# Danio rerio slc6a1b Transporter [Q5U3E5]

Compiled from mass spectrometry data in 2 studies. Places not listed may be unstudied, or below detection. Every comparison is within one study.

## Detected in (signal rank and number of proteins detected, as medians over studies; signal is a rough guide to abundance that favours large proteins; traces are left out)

• tectum and habenula: no. 240 of 720 (1 study)
• medulla oblongata: no. 260 of 580 (1 study)
• eye: no. 690 of 2700 (1 study)